**Glycolytic intermediates in untreated gasdermin D knockout mouse bone marrow-derived macrophages**

Bone marrow-derived macrophages were grown from mice lacking gasdermin D and left unstimulated before extraction with cold 80% methanol. Gasdermin D is cleaved by inflammatory caspases and forms the membrane pores that execute pyroptotic cell death. A targeted triple-quadrupole LC-MS/MS method measured sugar phosphates and glycolytic intermediates.

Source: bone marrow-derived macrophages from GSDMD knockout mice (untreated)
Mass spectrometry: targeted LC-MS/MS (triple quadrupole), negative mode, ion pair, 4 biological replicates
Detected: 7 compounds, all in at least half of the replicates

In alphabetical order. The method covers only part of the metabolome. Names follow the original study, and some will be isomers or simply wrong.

{"Metabolite": "2,3-Bisphosphoglyceric acid", "Found in": "4/4"}
{"Metabolite": "3-Phosphoglyceric acid or 2-Phosphoglyceric acid", "Found in": "4/4"}
{"Metabolite": "Fructose 1,6-bisphosphate", "Found in": "4/4"}
{"Metabolite": "Glucose 1-phosphate", "Found in": "3/4"}
{"Metabolite": "Glucose 6-phosphate or Fructose 6-phosphate", "Found in": "4/4"}
{"Metabolite": "Glycerol 3-phosphate", "Found in": "4/4"}
{"Metabolite": "Phosphoenolpyruvic acid", "Found in": "4/4"}